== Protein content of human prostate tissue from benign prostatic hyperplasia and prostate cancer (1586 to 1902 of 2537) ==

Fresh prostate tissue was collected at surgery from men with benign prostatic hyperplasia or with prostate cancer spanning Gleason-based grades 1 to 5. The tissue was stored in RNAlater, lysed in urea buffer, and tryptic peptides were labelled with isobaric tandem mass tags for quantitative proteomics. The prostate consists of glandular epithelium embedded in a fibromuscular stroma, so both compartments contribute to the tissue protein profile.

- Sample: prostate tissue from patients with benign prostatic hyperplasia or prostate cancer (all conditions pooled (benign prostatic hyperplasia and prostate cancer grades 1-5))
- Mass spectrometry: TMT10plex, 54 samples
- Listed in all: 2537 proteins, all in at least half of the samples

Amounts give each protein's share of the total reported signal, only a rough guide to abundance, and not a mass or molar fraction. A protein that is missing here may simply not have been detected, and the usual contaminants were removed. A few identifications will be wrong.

FAM98B (Protein FAM98B): 64 ppm; UMPS (Uridine 5'-monophosphate synthase): 64 ppm; CLIP1 (CAP-Gly domain-containing linker protein 1): 64 ppm; DGLUCY (D-glutamate cyclase, mitochondrial): 64 ppm, found in 45 of 54; PSMB9 (Proteasome subunit beta type-9): 64 ppm, found in 45 of 54; DSC2 (Desmocollin-2): 64 ppm; NPNT (Nephronectin): 63 ppm, found in 45 of 54; GLB1 (Beta-galactosidase): 63 ppm, found in 45 of 54; MLPH (Melanophilin): 63 ppm; TFF3 (Trefoil factor 3): 63 ppm; S100A12 (Protein S100-A12): 63 ppm; SF3B6 (Splicing factor 3B subunit 6): 63 ppm; GATD1 (Glutamine amidotransferase-like class 1 domain-containing protein 1): 63 ppm; OSBP (Oxysterol-binding protein 1): 63 ppm; PSMF1 (Proteasome inhibitor PI31 subunit): 62 ppm; NDRG2 (Protein NDRG2): 62 ppm; ACSS1 (Acetyl-coenzyme A synthetase 2-like, mitochondrial): 62 ppm; CSDE1 (Cold shock domain-containing protein E1): 62 ppm; PSIP1 (PC4 and SFRS1-interacting protein): 62 ppm, found in 45 of 54; NFIX (Nuclear factor 1 X-type): 62 ppm; ELANE (Neutrophil elastase): 62 ppm.
PAPSS1 (Bifunctional 3'-phosphoadenosine 5'-phosphosulfate synthase 1): 62 ppm, found in 36 of 54; SLK (STE20-like serine/threonine-protein kinase): 62 ppm; AP1G1 (AP-1 complex subunit gamma-1): 61 ppm; LXN (Latexin): 61 ppm; HDGFL3 (Hepatoma-derived growth factor-related protein 3): 61 ppm; AP3B1 (AP-3 complex subunit beta-1): 61 ppm; MECP2 (Methyl-CpG-binding protein 2): 61 ppm; CLPP (ATP-dependent Clp protease proteolytic subunit, mitochondrial): 61 ppm; SPTBN2 (Spectrin beta chain, non-erythrocytic 2): 61 ppm; PLXNB2 (Plexin-B2): 61 ppm, found in 45 of 54; NFKB1 (Nuclear factor NF-kappa-B p105 subunit): 61 ppm; LTBP1 (Latent-transforming growth factor beta-binding protein 1): 61 ppm; PSMD7 (26S proteasome non-ATPase regulatory subunit 7): 61 ppm; DAZAP1 (DAZ-associated protein 1): 61 ppm; AHSA1 (Activator of 90 kDa heat shock protein ATPase homolog 1): 61 ppm; MRPL12 (Large ribosomal subunit protein bL12m): 61 ppm, found in 45 of 54; TBL1XR1/TBL1Y/TBL1X (F-box-like/WD repeat-containing protein TBL1XR1): 60 ppm; SMARCB1 (SWI/SNF-related matrix-associated actin-dependent regulator of chromatin subfamily B member 1): 60 ppm, found in 45 of 54; FUCA2 (Plasma alpha-L-fucosidase): 60 ppm; SCPEP1 (Retinoid-inducible serine carboxypeptidase): 60 ppm; ATP6V0D1 (V-type proton ATPase subunit d 1): 60 ppm, found in 45 of 54.
LRRFIP1 (Leucine-rich repeat flightless-interacting protein 1): 60 ppm, found in 45 of 54; ARFGAP3 (ADP-ribosylation factor GTPase-activating protein 3): 60 ppm; DFFA (DNA fragmentation factor subunit alpha): 60 ppm; SERPINB5 (Serpin B5): 60 ppm, found in 36 of 54; AHNAK2 (Protein AHNAK2): 60 ppm, found in 45 of 54; HMGCS2 (Hydroxymethylglutaryl-CoA synthase, mitochondrial): 60 ppm, found in 45 of 54; NDUFS7 (NADH dehydrogenase [ubiquinone] iron-sulfur protein 7, mitochondrial): 60 ppm; NXN (Nucleoredoxin): 59 ppm; ADPRS (ADP-ribosylhydrolase ARH3): 59 ppm; NAGLU (Alpha-N-acetylglucosaminidase): 59 ppm; PPME1 (Protein phosphatase methylesterase 1): 59 ppm; BAZ1B (Tyrosine-protein kinase BAZ1B): 59 ppm, found in 45 of 54; HLA-DRA (HLA class II histocompatibility antigen, DR alpha chain): 59 ppm; PPM1G (Protein phosphatase 1G): 59 ppm; REEP5 (Receptor expression-enhancing protein 5): 59 ppm; NIPSNAP1 (Protein NipSnap homolog 1): 59 ppm; TLN2 (Talin-2): 58 ppm; PTGDS (Prostaglandin-H2 D-isomerase): 58 ppm, found in 45 of 54; ALDH16A1 (Aldehyde dehydrogenase family 16 member A1): 58 ppm; KPNA4 (Importin subunit alpha-3): 58 ppm; CPA3 (Mast cell carboxypeptidase A): 58 ppm, found in 45 of 54.
SMPDL3A (Cyclic GMP-AMP phosphodiesterase SMPDL3A): 58 ppm; IGHV1-18/IGHV1-2/IGHV1-24 (Immunoglobulin heavy variable 1-18): 58 ppm; PTGFRN (Prostaglandin F2 receptor negative regulator): 58 ppm, found in 36 of 54; ATG3 (Ubiquitin-like-conjugating enzyme ATG3): 58 ppm; SRRM2 (Serine/arginine repetitive matrix protein 2): 57 ppm; CACYBP (Calcyclin-binding protein): 57 ppm; EFEMP2 (EGF-containing fibulin-like extracellular matrix protein 2): 57 ppm; PAXX (Protein PAXX): 57 ppm; TIMM8A (Mitochondrial import inner membrane translocase subunit Tim8 A): 57 ppm; CFHR1 (Complement factor H-related protein 1): 57 ppm; APPL1 (DCC-interacting protein 13-alpha): 57 ppm; PLS3 (Plastin-3): 57 ppm; FXR1 (RNA-binding protein FXR1): 57 ppm; DNAJC3 (DnaJ homolog subfamily C member 3): 57 ppm; TIMM13 (Mitochondrial import inner membrane translocase subunit Tim13): 57 ppm; IGLV2-8/IGLV2-11 (Immunoglobulin lambda variable 2-8): 57 ppm; NDUFA7 (NADH dehydrogenase [ubiquinone] 1 alpha subcomplex subunit 7): 56 ppm; C5 (Complement C5): 56 ppm, found in 45 of 54; HSP90AB2P (Putative heat shock protein HSP 90-beta 2): 56 ppm; DYNC1LI1 (Cytoplasmic dynein 1 light intermediate chain 1): 56 ppm; RPS26/RPS26P11 (Small ribosomal subunit protein eS26): 56 ppm.
TNKS1BP1 (182 kDa tankyrase-1-binding protein): 56 ppm; RPL34 (Large ribosomal subunit protein eL34): 56 ppm, found in 45 of 54; PRKACB (cAMP-dependent protein kinase catalytic subunit beta): 56 ppm; EIF3D (Eukaryotic translation initiation factor 3 subunit D): 56 ppm; ERAP1 (Endoplasmic reticulum aminopeptidase 1): 55 ppm, found in 45 of 54; IGKV3-15/IGKV3D-15/IGKV3D-7 (Immunoglobulin kappa variable 3-15): 55 ppm; MRE11 (Double-strand break repair protein MRE11): 55 ppm; RAE1 (mRNA export factor RAE1): 55 ppm; GCDH (Glutaryl-CoA dehydrogenase, mitochondrial): 55 ppm; RPL28 (Large ribosomal subunit protein eL28): 55 ppm; GBP2 (Guanylate-binding protein 2): 55 ppm, found in 45 of 54; SMC3 (Structural maintenance of chromosomes protein 3): 55 ppm, found in 45 of 54; RBPMS/RBPMS2 (RNA-binding protein with multiple splicing): 55 ppm; RPS6KA3 (Ribosomal protein S6 kinase alpha-3): 55 ppm; COPS8 (COP9 signalosome complex subunit 8): 54 ppm; FTL (Ferritin light chain): 54 ppm; CBX1 (Chromobox protein homolog 1): 54 ppm; PPP3R1 (Calcineurin subunit B type 1): 54 ppm; RPS25 (Small ribosomal subunit protein eS25): 54 ppm; MAP2K1 (Dual specificity mitogen-activated protein kinase kinase 1): 54 ppm; EIF3G (Eukaryotic translation initiation factor 3 subunit G): 54 ppm.
TNPO1 (Transportin-1): 54 ppm; NCOA5 (Nuclear receptor coactivator 5): 54 ppm; TMED4 (Transmembrane emp24 domain-containing protein 4): 53 ppm; MIA3 (Transport and Golgi organization protein 1 homolog): 53 ppm, found in 45 of 54; FAHD1 (Oxaloacetate tautomerase FAHD1, mitochondrial): 53 ppm; BPHL (Serine hydrolase BPHL): 53 ppm; CAMKK2 (Calcium/calmodulin-dependent protein kinase kinase 2): 53 ppm, found in 45 of 54; IDE (Insulin-degrading enzyme): 53 ppm, found in 45 of 54; RPL26/RPL26L1 (Large ribosomal subunit protein uL24): 53 ppm, found in 45 of 54; GPS1 (COP9 signalosome complex subunit 1): 53 ppm, found in 45 of 54; DDX6 (Probable ATP-dependent RNA helicase DDX6): 53 ppm; LSP1 (Lymphocyte-specific protein 1): 53 ppm; RBM14 (RNA-binding protein 14): 53 ppm; AFDN (Afadin): 52 ppm; LSM2 (U6 snRNA-associated Sm-like protein LSm2): 52 ppm; RPRD1B (Regulation of nuclear pre-mRNA domain-containing protein 1B): 52 ppm; TOMM22 (Mitochondrial import receptor subunit TOM22 homolog): 52 ppm; AIMP2 (Aminoacyl tRNA synthase complex-interacting multifunctional protein 2): 52 ppm; VTA1 (Vacuolar protein sorting-associated protein VTA1 homolog): 52 ppm; CPSF7 (Cleavage and polyadenylation specificity factor subunit 7): 52 ppm; GLUL (Glutamine synthetase): 52 ppm.
NT5DC1 (5'-nucleotidase domain-containing protein 1): 52 ppm; SDR39U1 (Epimerase family protein SDR39U1): 52 ppm, found in 45 of 54; LSM3 (U6 snRNA-associated Sm-like protein LSm3): 51 ppm; ISYNA1 (Inositol-3-phosphate synthase 1): 51 ppm; TOM1 (Target of Myb1 membrane trafficking protein): 51 ppm; FNTA (Protein farnesyltransferase/geranylgeranyltransferase type-1 subunit alpha): 51 ppm; SLC25A4 (ADP/ATP translocase 1): 51 ppm; GOLGB1 (Golgin subfamily B member 1): 51 ppm; NEDD8 (Ubiquitin-like protein NEDD8): 51 ppm; MUC2 (Mucin-2): 51 ppm, found in 36 of 54; NOL3 (Nucleolar protein 3): 51 ppm; ELAPOR1 (Endosome/lysosome-associated apoptosis and autophagy regulator 1): 51 ppm; TCEAL3/TCEAL5/TCEAL6 (Transcription elongation factor A protein-like 3): 50 ppm, found in 45 of 54; EIF2S1 (Eukaryotic translation initiation factor 2 subunit 1): 50 ppm; COA3 (Cytochrome c oxidase assembly factor 3 homolog, mitochondrial): 50 ppm; LYPLAL1 (Lysophospholipase-like protein 1): 50 ppm, found in 45 of 54; NDUFB9 (NADH dehydrogenase [ubiquinone] 1 beta subcomplex subunit 9): 50 ppm; EIF3J (Eukaryotic translation initiation factor 3 subunit J): 50 ppm; CSNK2A1/CSNK2A3 (Casein kinase II subunit alpha): 50 ppm, found in 36 of 54; LSM4 (U6 snRNA-associated Sm-like protein LSm4): 50 ppm; PPP1R14A (Protein phosphatase 1 regulatory subunit 14A): 50 ppm.
TP53BP1 (TP53-binding protein 1): 50 ppm, found in 45 of 54; CHMP4A (Charged multivesicular body protein 4a): 50 ppm; F12 (Coagulation factor XII): 49 ppm, found in 45 of 54; GMPR (GMP reductase 1): 49 ppm; SEC16A (Protein transport protein Sec16A): 49 ppm, found in 45 of 54; PLCD1 (1-phosphatidylinositol 4,5-bisphosphate phosphodiesterase delta-1): 49 ppm; DYNC1LI2 (Cytoplasmic dynein 1 light intermediate chain 2): 49 ppm; GOLGA4 (Golgin subfamily A member 4): 49 ppm; RPL27 (Large ribosomal subunit protein eL27): 49 ppm; CETN2 (Centrin-2): 49 ppm; NDUFA9 (NADH dehydrogenase [ubiquinone] 1 alpha subcomplex subunit 9, mitochondrial): 49 ppm, found in 45 of 54; F11R (Junctional adhesion molecule A): 49 ppm; AIP (AH receptor-interacting protein): 49 ppm; GMPS (GMP synthase [glutamine-hydrolyzing]): 49 ppm; PPP6C (Serine/threonine-protein phosphatase 6 catalytic subunit): 49 ppm; CIB1 (Calcium and integrin-binding protein 1): 48 ppm; HSPA1L (Heat shock 70 kDa protein 1-like): 48 ppm; IGKV3D-11/IGKV3-11 (Immunoglobulin kappa variable 3D-11): 48 ppm; PFDN4 (Prefoldin subunit 4): 48 ppm; ACBD3 (Golgi resident protein GCP60): 48 ppm, found in 45 of 54; UBE2D3/UBE2D2 (Ubiquitin-conjugating enzyme E2 D3): 48 ppm.
SUMO1 (Small ubiquitin-related modifier 1): 48 ppm; CANT1 (Soluble calcium-activated nucleotidase 1): 48 ppm; NIF3L1 (NIF3-like protein 1): 48 ppm; SRSF10 (Serine/arginine-rich splicing factor 10): 48 ppm; PTGES2 (Prostaglandin E synthase 2): 48 ppm, found in 36 of 54; RPL21 (Large ribosomal subunit protein eL21): 48 ppm; LAMA3 (Laminin subunit alpha-3): 47 ppm; SLC25A12 (Electrogenic aspartate/glutamate antiporter SLC25A12, mitochondrial): 47 ppm, found in 45 of 54; DDRGK1 (DDRGK domain-containing protein 1): 47 ppm; OGA (Protein O-GlcNAcase): 47 ppm; PTPN11 (Tyrosine-protein phosphatase non-receptor type 11): 47 ppm; ADSL (Adenylosuccinate lyase): 47 ppm; UBAP2L (Ubiquitin-associated protein 2-like): 47 ppm; ALYREF (THO complex subunit 4): 47 ppm; RPN2 (Dolichyl-diphosphooligosaccharide--protein glycosyltransferase subunit 2): 47 ppm; HPRT1 (Hypoxanthine-guanine phosphoribosyltransferase): 47 ppm; NAE1 (NEDD8-activating enzyme E1 regulatory subunit): 46 ppm; ASMTL (Probable bifunctional dTTP/UTP pyrophosphatase/methyltransferase protein): 46 ppm, found in 45 of 54; ANKRD35 (Ankyrin repeat domain-containing protein 35): 46 ppm, found in 45 of 54; TMSB15B/TMSB15A (Thymosin beta-15B): 46 ppm; PTN (Pleiotrophin): 46 ppm.
PLPP1 (Phospholipid phosphatase 1): 46 ppm; ATXN10 (Ataxin-10): 46 ppm, found in 45 of 54; TCEA1 (Transcription elongation factor A protein 1): 46 ppm; TIMM44 (Mitochondrial import inner membrane translocase subunit TIM44): 46 ppm, found in 45 of 54; RPE (Ribulose-phosphate 3-epimerase): 46 ppm; RCN3 (Reticulocalbin-3): 46 ppm; TAF15 (TATA-binding protein-associated factor 2N): 46 ppm; ZNF207 (BUB3-interacting and GLEBS motif-containing protein ZNF207): 46 ppm; CUL4A/CUL4B (Cullin-4A): 46 ppm; PSMD4 (26S proteasome non-ATPase regulatory subunit 4): 45 ppm; SUGT1 (Protein SGT1 homolog): 45 ppm, found in 45 of 54; SART3 (Spliceosome associated factor 3, U4/U6 recycling protein): 45 ppm, found in 36 of 54; SNRPA (U1 small nuclear ribonucleoprotein A): 45 ppm, found in 45 of 54; TM9SF2 (Transmembrane 9 superfamily member 2): 45 ppm; SCRIB (Protein scribble homolog): 45 ppm; DAP (Death-associated protein 1): 45 ppm; BDH1 (D-beta-hydroxybutyrate dehydrogenase, mitochondrial): 45 ppm; CASP1/CARD16 (Caspase-1): 45 ppm, found in 36 of 54; ADD3 (Gamma-adducin): 45 ppm; ASRGL1 (Isoaspartyl peptidase/L-asparaginase): 45 ppm, found in 36 of 54; COBLL1 (Cordon-bleu protein-like 1): 45 ppm, found in 45 of 54.
PCK2 (Phosphoenolpyruvate carboxykinase [GTP], mitochondrial): 45 ppm; TSPO (Translocator protein): 45 ppm; C8G (Complement component C8 gamma chain): 44 ppm, found in 45 of 54; SNX9 (Sorting nexin-9): 44 ppm; LSM5 (U6 snRNA-associated Sm-like protein LSm5): 44 ppm; ANG (Angiogenin): 44 ppm; NDUFB8 (NADH dehydrogenase [ubiquinone] 1 beta subcomplex subunit 8, mitochondrial): 44 ppm; HDGFL2 (Hepatoma-derived growth factor-related protein 2): 44 ppm; UBXN1 (UBX domain-containing protein 1): 44 ppm; NHERF2 (Na(+)/H(+) exchange regulatory cofactor NHE-RF2): 44 ppm; PTK7 (Inactive tyrosine-protein kinase 7): 44 ppm, found in 45 of 54; FIS1 (Mitochondrial fission 1 protein): 44 ppm; SNX2 (Sorting nexin-2): 44 ppm, found in 36 of 54; ARFIP2 (Arfaptin-2): 44 ppm, found in 45 of 54; GRN (Progranulin): 44 ppm; STXBP2 (Syntaxin-binding protein 2): 44 ppm, found in 45 of 54; RBM4/RBM4B (RNA-binding protein 4): 43 ppm, found in 45 of 54; PRPF8 (Pre-mRNA-processing-splicing factor 8): 43 ppm, found in 45 of 54; PRMT5 (Protein arginine N-methyltransferase 5): 43 ppm; DENR (Density-regulated protein): 43 ppm; SRRT (Serrate RNA effector molecule homolog): 43 ppm.
IGKV1-5 (Immunoglobulin kappa variable 1-5): 43 ppm; GNA13 (Guanine nucleotide-binding protein subunit alpha-13): 43 ppm; MMUT (Methylmalonyl-CoA mutase, mitochondrial): 43 ppm; UBE2K (Ubiquitin-conjugating enzyme E2 K): 43 ppm; PON1 (Serum paraoxonase/arylesterase 1): 43 ppm; NUDT5 (ADP-sugar pyrophosphatase): 43 ppm; LSM7 (U6 snRNA-associated Sm-like protein LSm7): 43 ppm; LIMCH1 (LIM and calponin homology domains-containing protein 1): 43 ppm; UBE2V2 (Ubiquitin-conjugating enzyme E2 variant 2): 42 ppm, found in 45 of 54; TXNDC12 (Thioredoxin domain-containing protein 12): 42 ppm; POLR2H (DNA-directed RNA polymerases I, II, and III subunit RPABC3): 42 ppm, found in 36 of 54; SDF2L1 (Stromal cell-derived factor 2-like protein 1): 42 ppm; DDX23 (Probable ATP-dependent RNA helicase DDX23): 42 ppm; IGKV4-1 (Immunoglobulin kappa variable 4-1): 42 ppm, found in 45 of 54; SEC23A (Protein transport protein Sec23A): 42 ppm; NDUFS4 (NADH dehydrogenase [ubiquinone] iron-sulfur protein 4, mitochondrial): 42 ppm, found in 45 of 54; MAPT (Microtubule-associated protein tau): 42 ppm; SSH3 (Protein phosphatase Slingshot homolog 3): 42 ppm, found in 36 of 54; PPM1F (Protein phosphatase 1F): 42 ppm; HSDL2 (Hydroxysteroid dehydrogenase-like protein 2): 42 ppm; SRP72 (Signal recognition particle subunit SRP72): 42 ppm, found in 45 of 54.
CLINT1 (Clathrin interactor 1): 41 ppm; COX6A1 (Cytochrome c oxidase subunit 6A1, mitochondrial): 41 ppm; COMP (Cartilage oligomeric matrix protein): 41 ppm, found in 36 of 54; DUT (Deoxyuridine 5'-triphosphate nucleotidohydrolase, mitochondrial): 41 ppm; RCN2 (Reticulocalbin-2): 41 ppm; PALM (Paralemmin-1): 41 ppm; PTRHD1 (Putative peptidyl-tRNA hydrolase PTRHD1): 41 ppm; LMCD1 (LIM and cysteine-rich domains protein 1): 41 ppm, found in 45 of 54; UFC1 (Ubiquitin-fold modifier-conjugating enzyme 1): 41 ppm; SHMT2 (Serine hydroxymethyltransferase, mitochondrial): 41 ppm; SYTL1 (Synaptotagmin-like protein 1): 41 ppm; RABEP1 (Rab GTPase-binding effector protein 1): 41 ppm, found in 45 of 54; DEK (Protein DEK): 41 ppm, found in 45 of 54; CD99 (CD99 antigen): 40 ppm; BCKDHA (2-oxoisovalerate dehydrogenase subunit alpha, mitochondrial): 40 ppm; UBA6 (Ubiquitin-like modifier-activating enzyme 6): 40 ppm; BAIAP2 (BAR/IMD domain-containing adapter protein 2): 40 ppm, found in 36 of 54; PMM2 (Phosphomannomutase 2): 40 ppm; EIF3L (Eukaryotic translation initiation factor 3 subunit L): 40 ppm, found in 45 of 54; UBTF (Nucleolar transcription factor 1): 40 ppm, found in 45 of 54; LAMTOR4 (Ragulator complex protein LAMTOR4): 40 ppm, found in 45 of 54.
GSTA1/GSTA3/GSTA2 (Glutathione S-transferase A1): 40 ppm, found in 36 of 54; SAMM50 (Sorting and assembly machinery component 50 homolog): 40 ppm, found in 45 of 54; CHMP2B (Charged multivesicular body protein 2b): 40 ppm; TIMM10 (Mitochondrial import inner membrane translocase subunit Tim10): 40 ppm; VPS26A (Vacuolar protein sorting-associated protein 26A): 39 ppm; STK39 (STE20/SPS1-related proline-alanine-rich protein kinase): 39 ppm, found in 45 of 54; CARHSP1 (Calcium-regulated heat-stable protein 1): 39 ppm; ITGB4 (Integrin beta-4): 39 ppm, found in 45 of 54; HSPB7 (Heat shock protein beta-7): 39 ppm; EPS15 (Epidermal growth factor receptor substrate 15): 39 ppm; PPIL3 (Peptidyl-prolyl cis-trans isomerase-like 3): 39 ppm, found in 36 of 54; MAPK3 (Mitogen-activated protein kinase 3): 39 ppm; GLRX3 (Glutaredoxin-3): 39 ppm; TECTA (Alpha-tectorin): 39 ppm, found in 36 of 54; METAP2 (Methionine aminopeptidase 2): 38 ppm; ARFIP1 (Arfaptin-1): 38 ppm; NPY (Pro-neuropeptide Y): 38 ppm; MACF1 (Microtubule-actin cross-linking factor 1, isoforms 1/2/3/4/5): 38 ppm; ST6GAL1 (Beta-galactoside alpha-2,6-sialyltransferase 1): 38 ppm, found in 45 of 54; S100A16 (Protein S100-A16): 38 ppm, found in 45 of 54; PGLYRP2 (N-acetylmuramoyl-L-alanine amidase): 38 ppm, found in 45 of 54.
GRPEL1 (GrpE protein homolog 1, mitochondrial): 38 ppm; MCCC1 (Methylcrotonoyl-CoA carboxylase subunit alpha, mitochondrial): 38 ppm, found in 45 of 54; MICOS13 (MICOS complex subunit MIC13): 38 ppm, found in 45 of 54; HAAO (3-hydroxyanthranilate 3,4-dioxygenase): 38 ppm; FBP2 (Fructose-1,6-bisphosphatase isozyme 2): 38 ppm; ATP6V1C1 (V-type proton ATPase subunit C 1): 37 ppm, found in 36 of 54; COPS7B (COP9 signalosome complex subunit 7b): 37 ppm, found in 45 of 54; MRPL15 (Large ribosomal subunit protein uL15m): 37 ppm; BZW1 (eIF5-mimic protein 2): 37 ppm; PRKRA (Interferon-inducible double-stranded RNA-dependent protein kinase activator A): 37 ppm; PSMB2 (Proteasome subunit beta type-2): 37 ppm; UBL4A (Ubiquitin-like protein 4A): 37 ppm, found in 45 of 54; DCTN3 (Dynactin subunit 3): 37 ppm; ECHDC1 (Ethylmalonyl-CoA decarboxylase): 37 ppm; TOP1 (DNA topoisomerase 1): 37 ppm, found in 27 of 54; CYB5R2 (NADH-cytochrome b5 reductase 2): 37 ppm; NSUN2 (RNA cytosine C(5)-methyltransferase NSUN2): 37 ppm; NAXD (ATP-dependent (S)-NAD(P)H-hydrate dehydratase): 37 ppm; QNG1 (Queuosine 5'-phosphate N-glycosylase/hydrolase): 37 ppm; PPM1A (Protein phosphatase 1A): 37 ppm, found in 36 of 54; GP2 (Pancreatic secretory granule membrane major glycoprotein GP2): 37 ppm, found in 45 of 54.
PRKG1 (cGMP-dependent protein kinase 1): 37 ppm, found in 45 of 54; CRYBG1 (Beta/gamma crystallin domain-containing protein 1): 36 ppm.